## Bordetella pertussis Phage-related protein (BP0937)

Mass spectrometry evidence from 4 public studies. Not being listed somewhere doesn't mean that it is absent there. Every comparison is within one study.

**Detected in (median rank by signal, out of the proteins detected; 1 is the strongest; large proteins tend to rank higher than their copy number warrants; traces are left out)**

cultured cells | no. 620 of 1900 (2 studies, 420 to 830)

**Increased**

Bordetella pertussis Tohama I cultured in Steiner-Scholte medium | hfq deletion vs wild type, both in iron-replete medium | quantified only in hfq mutant iron-replete (n=4)
Bordetella pertussis Tohama I cultured in Steiner-Scholte medium | hfq deletion vs wild type, both in iron-depleted medium | quantified only in hfq mutant iron-depleted (n=4)

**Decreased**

Bordetella pertussis Tohama I cultured in Steiner-Scholte medium | iron-depleted vs iron-replete medium, hfq mutant | 3.1x (n=4)
Bordetella pertussis Tohama I cells from batch bioreactor cultures in chemically defined Stainer-Scholte-derived medium | 18 h 45 min vs 12 h of batch culture | 2.2x (n=3)